# Pseudomonas putida plpB – NLPA lipoprotein

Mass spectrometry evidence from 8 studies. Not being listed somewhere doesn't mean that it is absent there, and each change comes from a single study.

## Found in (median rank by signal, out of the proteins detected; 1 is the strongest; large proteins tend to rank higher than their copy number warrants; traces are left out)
- cultured cells  rank 840 of 2100 (8 studies, middle half 660 to 1000)

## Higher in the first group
- CRISPRi PP_0368+PP_0751+PP_4189 vs control strain [Pseudomonas putida KT2440 CRISPRi strains engineered for isoprenol production]: 2.1-fold (n=3)
- CRISPRi PP_0751+PP_0814+PP_4189 vs control strain [Pseudomonas putida KT2440 CRISPRi strains engineered for isoprenol production]: 1.7-fold (n=3)
- CRISPRi PP_0751+PP_2136 vs control strain [Pseudomonas putida KT2440 CRISPRi strains engineered for isoprenol production]: 2-fold (n=3)

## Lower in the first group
- p-coumarate added to D-alanine and L-malate vs D-alanine and L-malate alone [engineered Pseudomonas putida KT2440 strain grown in M9 minimal medium]: 2.3-fold (n=3)
- isoprenol vs no isoprenol [Pseudomonas putida KT2440 strain HGL0638 cultured in M9 glucose medium]: 2.1-fold (n=3)
- isoprenol vs no isoprenol [Pseudomonas putida KT2440 strain HGL0640 cultured in M9 glucose medium]: 1.8-fold (n=3)
- CRISPRi PP_0813+PP_0814+PP_0815 vs control strain [Pseudomonas putida KT2440 CRISPRi strains engineered for isoprenol production]: 1.7-fold (n=3)
- CRISPRi PP_0814+PP_0815+PP_1506 vs control strain [Pseudomonas putida KT2440 CRISPRi strains engineered for isoprenol production]: 1.8-fold (n=3)
- 0.5 uM PQQ vs DMSO, start-phase culture [Pseudomonas putida KT2440 cells]: 1.5-fold (n=4)
- 50 uM PQQ vs DMSO, start-phase culture [Pseudomonas putida KT2440 cells]: 2.3-fold (n=4)

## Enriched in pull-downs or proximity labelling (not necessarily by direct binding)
- PQQ6 probe vs native PQQ [Pseudomonas putida KT2440 cells labeled in situ and enriched on streptavidin]: 2.5-fold (n=4)
- PQQ8 probe vs native PQQ [Pseudomonas putida KT2440 cells labeled in situ and enriched on streptavidin]: 2.3-fold (n=4)
- PQQ2 probe vs native PQQ [Pseudomonas putida KT2440 cells labeled in situ and enriched on streptavidin]: 2.8-fold (n=4)